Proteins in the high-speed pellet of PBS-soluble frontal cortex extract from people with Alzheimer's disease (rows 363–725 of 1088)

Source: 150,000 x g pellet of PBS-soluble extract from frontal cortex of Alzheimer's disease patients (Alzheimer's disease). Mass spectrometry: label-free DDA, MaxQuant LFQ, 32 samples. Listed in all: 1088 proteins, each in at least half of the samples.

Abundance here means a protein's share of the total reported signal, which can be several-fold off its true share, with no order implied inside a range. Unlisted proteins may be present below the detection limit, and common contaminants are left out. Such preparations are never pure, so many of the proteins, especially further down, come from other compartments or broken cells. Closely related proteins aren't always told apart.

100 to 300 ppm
gene name,description,annotated in
AAK1,AP2-associated protein kinase 1,cell membrane and membrane
AARS1,"Alanine--tRNA ligase, cytoplasmic",cytoplasm and nucleus
ABI1,Abl interactor 1,cytoplasm and nucleus
ACAT2,"Acetyl-CoA acetyltransferase, cytosolic",cytoplasm and cytosol
ACP1,Low molecular weight phosphotyrosine protein phosphatase,cytoplasm
ACTN4,Alpha-actinin-4,nucleus and cytoplasm
ACTR1A,Alpha-centractin,cytoplasm and cytoskeleton
ACTR3,Actin-related protein 3,cytoplasm and cytoskeleton
ACYP2,Acylphosphatase-2,
ADD3,Gamma-adducin,cytoplasm and cytoskeleton
AGL,Glycogen debranching enzyme,cytoplasm
AKAP12,A-kinase anchor protein 12,cytoplasm and cell cortex
AKR1A1,Aldo-keto reductase family 1 member A1,cytoplasm and cytosol
AKR7A2,Aflatoxin B1 aldehyde reductase member 2,mitochondrion and Golgi
ALDH1A1,Aldehyde dehydrogenase 1A1,cytoplasm and cytosol
ANP32A,Acidic leucine-rich nuclear phosphoprotein 32 family member A,nucleus and cytoplasm
ANXA1,Annexin A1,nucleus and cytoplasm
ANXA11,Annexin A11,cytoplasm and melanosome
ANXA7,Annexin A7,
AP1B1,AP-1 complex subunit beta-1,Golgi and cytoplasmic vesicle
AP2S1,AP-2 complex subunit sigma,cell membrane and membrane
APEH,Acylamino-acid-releasing enzyme,cytoplasm
APP,Amyloid-beta precursor protein,cell membrane and membrane
ARPC1A,Actin-related protein 2/3 complex subunit 1A,cytoplasm and cytoskeleton
ARPC2,Actin-related protein 2/3 complex subunit 2,cytoplasm and cytoskeleton
ARPC4,Actin-related protein 2/3 complex subunit 4,cytoplasm and cytoskeleton
ARPC5L,Actin-related protein 2/3 complex subunit 5-like protein,cytoplasm and cytoskeleton
ASRGL1,Isoaspartyl peptidase/L-asparaginase,cytoplasm
ASS1,Argininosuccinate synthase,cytoplasm and cytosol
ATP2A2,Sarcoplasmic/endoplasmic reticulum calcium ATPase 2,endoplasmic reticulum and sarcoplasmic reticulum membrane
ATP2B1,Plasma membrane calcium-transporting ATPase 1,cell membrane and basolateral cell membrane
ATP6V1C1,V-type proton ATPase subunit C 1,cytoplasmic vesicle and secretory vesicle
ATP6V1D,V-type proton ATPase subunit D,membrane and cytoplasmic vesicle
ATP6V1F,V-type proton ATPase subunit F,cytoplasmic vesicle and secretory vesicle
ATP8A1,Phospholipid-transporting ATPase IA,cytoplasmic vesicle and secretory vesicle
BLVRB,Flavin reductase (NADPH),cytoplasm
BRK1,Protein BRICK1,cytoplasm and cytoskeleton
BSG,Basigin,melanosome and cell membrane
C4A,Complement C4-A,secreted and synapse
CACYBP,Calcyclin-binding protein,nucleus and cytoplasm
CADM2,Cell adhesion molecule 2,cell membrane and synapse
CADM3,Cell adhesion molecule 3,cell membrane and cell junction
CALR,Calreticulin,endoplasmic reticulum and cytoplasm
CAMK2G,Calcium/calmodulin-dependent protein kinase type II subunit gamma,sarcoplasmic reticulum membrane
CAP2,Adenylyl cyclase-associated protein 2,cell membrane
CAPN1,Calpain-1 catalytic subunit,cytoplasm and cell membrane
CAPN2,Calpain-2 catalytic subunit,cytoplasm and cell membrane
CAPNS1,Calpain small subunit 1,cytoplasm and cell membrane
CAPS,Calcyphosin,cytoplasm
CAPZA2,F-actin-capping protein subunit alpha-2,
CAPZB,F-actin-capping protein subunit beta,cytoplasm and cytoskeleton
CCT2,T-complex protein 1 subunit beta,cytoplasm
CCT3,T-complex protein 1 subunit gamma,cytoplasm
CCT4,T-complex protein 1 subunit delta,cytoplasm and melanosome
CCT8,T-complex protein 1 subunit theta,cytoplasm and cytoskeleton
CD47,Leukocyte surface antigen CD47,cell membrane
CD59,CD59 glycoprotein,cell membrane and secreted
CD81,CD81 antigen,cell membrane and basolateral cell membrane
CDC37,Hsp90 co-chaperone Cdc37,cytoplasm
CEND1,Cell cycle exit and neuronal differentiation protein 1,membrane
CFL2,Cofilin-2,nucleus and cytoplasm
CNRIP1,CB1 cannabinoid receptor-interacting protein 1,
COPS4,COP9 signalosome complex subunit 4,cytoplasm and nucleus
COTL1,Coactosin-like protein,cytoplasm and cytoskeleton
COX4I1,"Cytochrome c oxidase subunit 4 isoform 1, mitochondrial",mitochondrion
COX6B1,Cytochrome c oxidase subunit 6B1,mitochondrion
CPLX2,Complexin-2,cytoplasm and cytosol
CRYZ,Quinone oxidoreductase,cytoplasm
CTBP1,C-terminal-binding protein 1,cytoplasm and nucleus
CTSB,Cathepsin B,lysosome and melanosome
CUL2,Cullin-2,nucleus
CUL3,Cullin-3,nucleus and Golgi
CUL4B,Cullin-4B,cytoplasm and nucleus
CYB5R3,NADH-cytochrome b5 reductase 3,endoplasmic reticulum and mitochondrion
CYRIB,CYFIP-related Rac1 interactor B,membrane and mitochondrion
DARS1,"Aspartate--tRNA ligase, cytoplasmic",cytoplasm and cytosol
DBN1,Drebrin,cytoplasm and cell projection
DCTN1,Dynactin subunit 1,cytoplasm and cytoskeleton
DDAH2,Putative hydrolase DDAH2,cytoplasm and mitochondrion
DDB1,DNA damage-binding protein 1,cytoplasm and nucleus
DDT/DDTL,D-dopachrome decarboxylase,cytoplasm
DDX1,ATP-dependent RNA helicase DDX1,nucleus and cytoplasm
DLAT,"Dihydrolipoyllysine-residue acetyltransferase component of pyruvate dehydrogenase complex, mitochondrial",mitochondrion
DLD,"Dihydrolipoyl dehydrogenase, mitochondrial",mitochondrion and nucleus
DNAJC5,DnaJ homolog subfamily C member 5,cytoplasm and cytosol
DNAJC6,Auxilin,cytoplasmic vesicle and clathrin-coated vesicle
DNM1L,Dynamin-1-like protein,cytoplasm and cytosol
DYNC1I2,Cytoplasmic dynein 1 intermediate chain 2,cytoplasm and cytoskeleton
DYNC1LI2,Cytoplasmic dynein 1 light intermediate chain 2,cytoplasm and cytoskeleton
DYNLL2,"Dynein light chain 2, cytoplasmic",cytoplasm and cytoskeleton
DYNLRB1/DYNLRB2,Dynein light chain roadblock-type 1,cytoplasm and cytoskeleton
EEF1B2,Elongation factor 1-beta,
EEF1D,Elongation factor 1-delta,nucleus
EEF2,Elongation factor 2,cytoplasm and nucleus
EFHD2,EF-hand domain-containing protein D2,membrane raft
EHD3,EH domain-containing protein 3,recycling endosome membrane and cell membrane
EIF4A2,Eukaryotic initiation factor 4A-II,
EIF5A/EIF5AL1,Eukaryotic translation initiation factor 5A-1,cytoplasm and nucleus
ENOPH1,Enolase-phosphatase E1,cytoplasm and nucleus
EPB41L1,Band 4.1-like protein 1,cytoplasm and cytoskeleton
EPB41L2,Band 4.1-like protein 2,cytoplasm and cytoskeleton
EPDR1,Mammalian ependymin-related protein 1,lysosome and secreted
ETFA,"Electron transfer flavoprotein subunit alpha, mitochondrial",mitochondrion
ETFB,Electron transfer flavoprotein subunit beta,mitochondrion
EZR,Ezrin,apical cell membrane and cell projection
FABP7,"Fatty acid-binding protein, brain",cytoplasm
FARSA,Phenylalanine--tRNA ligase alpha subunit,cytoplasm
FARSB,Phenylalanine--tRNA ligase beta subunit,cytoplasm
FH,"Fumarate hydratase, mitochondrial",mitochondrion and cytoplasm
FKBP4,Peptidyl-prolyl cis-trans isomerase FKBP4,cytoplasm and cytosol
FLOT1,Flotillin-1,cell membrane and endosome
FTL,Ferritin light chain,cytoplasmic vesicle and autophagosome
GABARAPL2,Gamma-aminobutyric acid receptor-associated protein-like 2,cytoplasmic vesicle and autophagosome
GANAB,Neutral alpha-glucosidase AB,endoplasmic reticulum and Golgi
GARS1,Glycine--tRNA ligase,cytoplasm and cell projection
GATD3,"Glutamine amidotransferase-like class 1 domain-containing protein 3, mitochondrial",mitochondrion
GJA1,Gap junction alpha-1 protein,cell membrane and cell junction
GLOD4,Glyoxalase domain-containing protein 4,mitochondrion
GNG2,Guanine nucleotide-binding protein G(I)/G(S)/G(O) subunit gamma-2,cell membrane
GNG7,Guanine nucleotide-binding protein G(I)/G(S)/G(O) subunit gamma-7,cell membrane
GPM6B,Neuronal membrane glycoprotein M6-b,cell membrane
GPX1,Glutathione peroxidase 1,cytoplasm and mitochondrion
GPX4,Phospholipid hydroperoxide glutathione peroxidase GPX4,mitochondrion and cytoplasm
GSR,"Glutathione reductase, mitochondrial",mitochondrion and cytoplasm
GSTM2,Glutathione S-transferase Mu 2,cytoplasm
GSTO1,Glutathione S-transferase omega-1,cytoplasm and cytosol
H1-2,Histone H1.2,nucleus and chromosome
HACD3,Very-long-chain (3R)-3-hydroxyacyl-CoA dehydratase 3,endoplasmic reticulum
HEPACAM,Hepatic and glial cell adhesion molecule,cytoplasm and cell membrane
HMGB1/HMGB1P1,High mobility group protein B1,nucleus and chromosome
HNRNPD,Heterogeneous nuclear ribonucleoprotein D0,nucleus and cytoplasm
HPCAL1,Hippocalcin-like protein 1,membrane
HPX,Hemopexin,secreted
HSP90B1,Endoplasmin,endoplasmic reticulum and sarcoplasmic reticulum lumen
IDH3G,"Isocitrate dehydrogenase [NAD] subunit gamma, mitochondrial",mitochondrion
IGHG3,Immunoglobulin heavy constant gamma 3,secreted and cell membrane
IGLC3/IGLC2,Immunoglobulin lambda constant 3,secreted and cell membrane
IGSF8,Immunoglobulin superfamily member 8,cell membrane
IMPA1,Inositol monophosphatase 1,cytoplasm
IPO5,Importin-5,cytoplasm and nucleus
KBTBD11,Kelch repeat and BTB domain-containing protein 11,
KPNB1,Importin subunit beta-1,cytoplasm and nucleus
KRAS,GTPase KRas,cell membrane and endomembrane system
L1CAM,Neural cell adhesion molecule L1,cell membrane and cell projection
LANCL2,LanC-like protein 2,nucleus and cytoplasm
LAP3,Cytosol aminopeptidase,cytoplasm
LASP1,LIM and SH3 domain protein 1,cytoplasm and cell cortex
LGALS3BP,Galectin-3-binding protein,secreted and extracellular space
LGALSL,Galectin-related protein,
LRP1,Prolow-density lipoprotein receptor-related protein 1,cell membrane and membrane
LSAMP,Limbic system-associated membrane protein,cell membrane
MAP1LC3A,Microtubule-associated protein 1 light chain 3 alpha,cytoplasmic vesicle and autophagosome membrane
MAP2K1,Dual specificity mitogen-activated protein kinase kinase 1,cytoplasm and cytoskeleton
MAP4,Microtubule-associated protein 4,cytoplasm and cytoskeleton
MAPK3,Mitogen-activated protein kinase 3,cytoplasm and nucleus
MAT2A,S-adenosylmethionine synthase isoform type-2,
MAT2B,Methionine adenosyltransferase 2 subunit beta,
ME1,NADP-dependent malic enzyme,cytoplasm
MTPN,Myotrophin,cytoplasm and nucleus
MYH10,Myosin-10,cell projection and lamellipodium
MYL12A/MYL12B,Myosin regulatory light chain 12A,
MYO5A,Unconventional myosin-Va,
NAPA,Alpha-soluble NSF attachment protein,cell membrane
NAPG,Gamma-soluble NSF attachment protein,membrane and Golgi
NCAN,Neurocan core protein,secreted
NDRG1,Protein NDRG1,cytoplasm and cytosol
NDRG4,Protein NDRG4,cytoplasm and cytosol
NECAP1,Adaptin ear-binding coat-associated protein 1,cytoplasmic vesicle and clathrin-coated vesicle membrane
NEDD8,Ubiquitin-like protein NEDD8,nucleus
NEGR1,Neuronal growth regulator 1,cell membrane
NHERF1,Na(+)/H(+) exchange regulatory cofactor NHE-RF1,cytoplasm and apical cell membrane
NME2,Nucleoside diphosphate kinase B,cytoplasm and cell projection
NTM,Neurotrimin,cell membrane
NUTF2,Nuclear transport factor 2,cytoplasm and cytosol
OPCML,Opioid-binding protein/cell adhesion molecule,cell membrane
OTUB1,Ubiquitin thioesterase OTUB1,cytoplasm
P4HB,Protein disulfide-isomerase,endoplasmic reticulum and melanosome
PABPC1/PABPC3,Polyadenylate-binding protein 1,cytoplasm and stress granule
PAFAH1B2,Platelet-activating factor acetylhydrolase IB subunit alpha2,cytoplasm
PAICS,Bifunctional phosphoribosylaminoimidazole carboxylase/phosphoribosylaminoimidazole succinocarboxamide synthetase,
PAK1,Serine/threonine-protein kinase PAK 1,cytoplasm and cell junction
PBXIP1,Pre-B-cell leukemia transcription factor-interacting protein 1,cytoplasm and cytoskeleton
PCBP1,Poly(rC)-binding protein 1,nucleus and cytoplasm
PCCA,"Propionyl-CoA carboxylase alpha chain, mitochondrial",mitochondrion
PCCB,"Propionyl-CoA carboxylase beta chain, mitochondrial",mitochondrion
PCSK1N,ProSAAS,secreted and Golgi
PDCD6IP,Programmed cell death 6-interacting protein,cytoplasm and cytosol
PDHA1,"Pyruvate dehydrogenase E1 component subunit alpha, somatic form, mitochondrial",mitochondrion
PDXK,Pyridoxal kinase,cytoplasm and cytosol
PDXP,Chronophin,cytoplasm and cytosol
PGLS,6-phosphogluconolactonase,cytoplasm
PHYHIPL,Phytanoyl-CoA hydroxylase-interacting protein-like,
PITHD1,PITH domain-containing protein 1,cytoplasm
PITPNA,Phosphatidylinositol transfer protein alpha isoform,cytoplasm and nucleus
PNPO,Pyridoxine-5'-phosphate oxidase,
PPA1,Inorganic pyrophosphatase,cytoplasm
PPP1CB,Serine/threonine-protein phosphatase PP1-beta catalytic subunit,cytoplasm and nucleus
PPP1R7,Protein phosphatase 1 regulatory subunit 7,nucleus
PPP2R2A,Serine/threonine-protein phosphatase 2A 55 kDa regulatory subunit B alpha isoform,
PPP3CB,Serine/threonine-protein phosphatase 2B catalytic subunit beta isoform,cytoplasm
PPT1,Palmitoyl-protein thioesterase 1,lysosome and secreted
PREPL,Prolyl endopeptidase-like,cytoplasm and cytosol
PRKAR2B,cAMP-dependent protein kinase type II-beta regulatory subunit,cytoplasm and cell membrane
PRKCA,Protein kinase C alpha type,cytoplasm and cell membrane
PRPS1,Ribose-phosphate pyrophosphokinase 1,
PSMA2,Proteasome subunit alpha type-2,cytoplasm and nucleus
PSMB1,Proteasome subunit beta type-1,cytoplasm and nucleus
PSMB2,Proteasome subunit beta type-2,cytoplasm and nucleus
PSMB3,Proteasome subunit beta type-3,cytoplasm and nucleus
PSMB4,Proteasome subunit beta type-4,cytoplasm and nucleus
PSMB5,Proteasome subunit beta type-5,cytoplasm and nucleus
PSMB6,Proteasome subunit beta type-6,cytoplasm and nucleus
PSMB7,Proteasome subunit beta type-7,cytoplasm and nucleus
PSMD2,26S proteasome non-ATPase regulatory subunit 2,
PTMA,Prothymosin alpha,nucleus
PTPA,Serine/threonine-protein phosphatase 2A activator,cytoplasm and nucleus
RAB10,Ras-related protein Rab-10,cytoplasmic vesicle membrane and Golgi
RAB14,Ras-related protein Rab-14,recycling endosome and early endosome membrane
RAB2A,Ras-related protein Rab-2A,endoplasmic reticulum and melanosome
RAB5B,Ras-related protein Rab-5B,cell membrane and early endosome membrane
RACK1,Small ribosomal subunit protein RACK1,cell membrane and cytoplasm
RALA,Ras-related protein Ral-A,cell membrane and cleavage furrow
RAP1A,Ras-related protein Rap-1A,cell membrane and cytoplasm
RAP1GDS1,Rap1 GTPase-GDP dissociation stimulator 1,cytoplasm and cytosol
RHOA,Transforming protein RhoA,cell membrane and cytoplasm
RIDA,2-iminobutanoate/2-iminopropanoate deaminase,cytoplasm and nucleus
RNH1,Ribonuclease inhibitor,cytoplasm and nucleus
RPL18,Large ribosomal subunit protein eL18,cytoplasm and cytosol
RPL3,Large ribosomal subunit protein uL3,nucleus and nucleolus
RPL4,Large ribosomal subunit protein uL4,cytoplasm
RPL7,Large ribosomal subunit protein uL30,cytoplasm
RPL7A,Large ribosomal subunit protein eL8,cytoplasm
RPLP2,Large ribosomal subunit protein P2,
RPS16,Small ribosomal subunit protein uS9,cytoplasm and nucleus
RPS18,Small ribosomal subunit protein uS13,cytoplasm
RPS3,Small ribosomal subunit protein uS3,cytoplasm and nucleus
RPS3A,Small ribosomal subunit protein eS1,cytoplasm and nucleus
RPS8,Small ribosomal subunit protein eS8,cytoplasm and membrane
RTCB,RNA-splicing ligase RtcB homolog,nucleus and cytoplasm
S100A13,Protein S100-A13,cytoplasm and secreted
SAA1,Serum amyloid A-1 protein,secreted
SARS1,"Serine--tRNA ligase, cytoplasmic",cytoplasm and nucleus
SDHA,"Succinate dehydrogenase [ubiquinone] flavoprotein subunit, mitochondrial",mitochondrion
SEPTIN4,Septin-4,cytoplasm and cell projection
SERPINA1,Alpha-1-antitrypsin,secreted and endoplasmic reticulum
SGIP1,SH3-containing GRB2-like protein 3-interacting protein 1,membrane and clathrin-coated pit
SH3BGRL,Adapter SH3BGRL,cytoplasm and cytosol
SH3GLB2,Endophilin-B2,cytoplasm
SLC17A7,Vesicular glutamate transporter 1,cytoplasmic vesicle and secretory vesicle
SLC1A4,Neutral amino acid transporter A,membrane and melanosome
SLC25A3,Solute carrier family 25 member 3,mitochondrion
SLC4A1,Band 3 anion transport protein,cell membrane and basolateral cell membrane
SORD,Sorbitol dehydrogenase,mitochondrion and cell projection
SPTBN2,"Spectrin beta chain, non-erythrocytic 2",cytoplasm and cytoskeleton
SV2B,Synaptic vesicle glycoprotein 2B,cytoplasmic vesicle and secretory vesicle
TBCA,Tubulin-specific chaperone A,cytoplasm and cytoskeleton
TCP1,T-complex protein 1 subunit alpha,cytoplasm and cytosol
TMOD2,Tropomodulin-2,cytoplasm and cytoskeleton
TMSB10,Thymosin beta-10,cytoplasm and cytoskeleton
TPD52,Tumor protein D52,
TPP1,Tripeptidyl-peptidase 1,lysosome and melanosome
TPT1,Translationally-controlled tumor protein,cytoplasm
TRIM2,Tripartite motif-containing protein 2,cytoplasm
TSN,Translin,cytoplasm and nucleus
TXNL1,Thioredoxin-like protein 1,cytoplasm and nucleus
UBE2L3,Ubiquitin-conjugating enzyme E2 L3,nucleus and cytoplasm
UQCRC1,"Cytochrome b-c1 complex subunit 1, mitochondrial",mitochondrion
UQCRC2,"Cytochrome b-c1 complex subunit 2, mitochondrial",mitochondrion
VAPA,Vesicle-associated membrane protein-associated protein A,endoplasmic reticulum and cell membrane
VAPB,Vesicle-associated membrane protein-associated protein B/C,endoplasmic reticulum
VDAC2,Non-selective voltage-gated ion channel VDAC2,mitochondrion and membrane
WASF1,Actin-binding protein WASF1,cytoplasm and cytoskeleton
XPO7,Exportin-7,cytoplasm and nucleus

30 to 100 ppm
gene name,name,annotated in
ACLY,ATP-citrate synthase,cytoplasm and cytosol
ALDH5A1,"Succinate-semialdehyde dehydrogenase, mitochondrial",mitochondrion
AP1M1,AP-1 complex subunit mu-1,Golgi and cytoplasmic vesicle
ARL3,ADP-ribosylation factor-like protein 3,Golgi and cytoplasm
ATL1,Atlastin-1,endoplasmic reticulum and Golgi
ATP1B3,Sodium/potassium-transporting ATPase subunit beta-3,apical cell membrane and basolateral cell membrane
ATP5PB,"ATP synthase peripheral stalk subunit b, mitochondrial",mitochondrion
ATP5PD,"ATP synthase peripheral stalk subunit d, mitochondrial",mitochondrion
BSN,Protein bassoon,cytoplasm and presynaptic active zone
BUB3,Mitotic checkpoint protein BUB3,nucleus and chromosome
CADM4,Cell adhesion molecule 4,membrane
CALB1,Calbindin,
CAMKV,CaM kinase-like vesicle-associated protein,cell membrane and cytoplasmic vesicle membrane
CAPZA1,F-actin-capping protein subunit alpha-1,cytoplasm and cytoskeleton
CCT7,T-complex protein 1 subunit eta,cytoplasm
CDC42,Cell division control protein 42 homolog,cell membrane and cytoplasm
CHL1,Neural cell adhesion molecule L1-like protein,cell membrane and secreted
CISD1,CDGSH iron-sulfur domain-containing protein 1,mitochondrion
CORO2B,Coronin-2B,cytoplasm and cytoskeleton
COX5B,"Cytochrome c oxidase subunit 5B, mitochondrial",mitochondrion
CPNE6,Copine-6,cytoplasm and cell membrane
CST3,Cystatin-C,secreted
DCLK1,Serine/threonine-protein kinase DCLK1,
DCTN2,Dynactin subunit 2,cytoplasm and cytoskeleton
ECH1,"Delta(3,5)-Delta(2,4)-dienoyl-CoA isomerase, mitochondrial",mitochondrion and peroxisome
ELOB,Elongin-B,nucleus
ENPP6,Glycerophosphocholine cholinephosphodiesterase ENPP6,cell membrane
EPRS1,Bifunctional glutamate/proline--tRNA ligase,cytoplasm and cytosol
F13A1,Coagulation factor XIII A chain,cytoplasm and secreted
FDPS,Farnesyl pyrophosphate synthase,cytoplasm
FLOT2,Flotillin-2,cell membrane and membrane
FN3K,Fructosamine-3-kinase,
FXYD6,FXYD domain-containing ion transport regulator 6,cell membrane
G6PD,Glucose-6-phosphate 1-dehydrogenase,cytoplasm and cytosol
GGCT,Gamma-glutamylcyclotransferase,
GLTP,Glycolipid transfer protein,cytoplasm
GMFB,Glia maturation factor beta,
GNAI1,Guanine nucleotide-binding protein G(i) subunit alpha-1,nucleus and cytoplasm
GNAQ,Guanine nucleotide-binding protein G(q) subunit alpha,cell membrane and Golgi
GNPDA1,Glucosamine-6-phosphate deaminase 1,cytoplasm
GPHN,Gephyrin,postsynaptic cell membrane and cell membrane
GRB2,Growth factor receptor-bound protein 2,nucleus and cytoplasm
GSS,Glutathione synthetase,
HAPLN2,Hyaluronan and proteoglycan link protein 2,secreted and extracellular space
HSPA4L,Heat shock 70 kDa protein 4L,cytoplasm and nucleus
KCTD12,BTB/POZ domain-containing protein KCTD12,presynaptic cell membrane and postsynaptic cell membrane
KHSRP,Far upstream element-binding protein 2,nucleus and cytoplasm
MAG,Myelin-associated glycoprotein,cell membrane and membrane raft
MAPRE3,Microtubule-associated protein RP/EB family member 3,cytoplasm and cytoskeleton
MT-CO2,Cytochrome c oxidase subunit 2,mitochondrion
MVP,Major vault protein,cytoplasm and nucleus
NAP1L4,Nucleosome assembly protein 1-like 4,nucleus and cytoplasm
NCAM2,Neural cell adhesion molecule 2,cell membrane
NEBL,Nebulette,cytoplasm
NPTX1,Neuronal pentraxin-1,secreted and cytoplasmic vesicle
NQO2,Ribosyldihydronicotinamide dehydrogenase [quinone],cytoplasm
NSFL1C,NSFL1 cofactor p47,nucleus and Golgi
PDIA6,Protein disulfide-isomerase A6,endoplasmic reticulum and cell membrane
PEPD,Xaa-Pro dipeptidase,
PGRMC1,Membrane-associated progesterone receptor component 1,microsome membrane and smooth endoplasmic reticulum membrane
PIN1,Peptidyl-prolyl cis-trans isomerase NIMA-interacting 1,nucleus and cytoplasm
PRPF19,Pre-mRNA-processing factor 19,nucleus and nucleoplasm
PTPN11,Tyrosine-protein phosphatase non-receptor type 11,cytoplasm and nucleus
RAB3C,Ras-related protein Rab-3C,cell membrane
RABGGTA,Geranylgeranyl transferase type-2 subunit alpha,
RAD23B,UV excision repair protein RAD23 homolog B,nucleus and cytoplasm
REEP5,Receptor expression-enhancing protein 5,endoplasmic reticulum and sarcoplasmic reticulum membrane
ROCK2,Rho-associated protein kinase 2,cytoplasm and cell membrane
RPL13,Large ribosomal subunit protein eL13,cytoplasm
RPL6,Large ribosomal subunit protein eL6,cytoplasm and cytosol
RPS11,Small ribosomal subunit protein uS17,cytoplasm and nucleus
RPS13,Small ribosomal subunit protein uS15,cytoplasm and nucleus
RPS6,Small ribosomal subunit protein eS6,cytoplasm and nucleus
SCARB2,Lysosome membrane protein 2,lysosome
SERPINA3,Alpha-1-antichymotrypsin,secreted
SET/SETSIP,Protein SET,cytoplasm and cytosol
SH3BGRL3,SH3 domain-binding glutamic acid-rich-like protein 3,cytoplasm and cytosol
SLC25A11,Mitochondrial 2-oxoglutarate/malate carrier protein,mitochondrion
SLC25A5,ADP/ATP translocase 2,mitochondrion and membrane
SLC2A1,"Solute carrier family 2, facilitated glucose transporter member 1",cell membrane and melanosome
SLC4A4,Electrogenic sodium bicarbonate cotransporter 1,basolateral cell membrane and cell membrane
SLC6A17,Sodium-dependent neutral amino acid transporter SLC6A17,cytoplasmic vesicle and secretory vesicle
STRAP,Serine-threonine kinase receptor-associated protein,cytoplasm and nucleus
STX7,Syntaxin-7,early endosome membrane
TARS1,"Threonine--tRNA ligase 1, cytoplasmic",cytoplasm
TBC1D24,TBC1 domain family member 24,cell membrane and cytoplasm
TOLLIP,Toll-interacting protein,cytoplasm and endosome
TUBA8,Tubulin alpha-8 chain,cytoplasm and cytoskeleton
USP5,Ubiquitin carboxyl-terminal hydrolase 5,cytoplasm and stress granule
WARS1,"Tryptophan--tRNA ligase, cytoplasmic",cytoplasm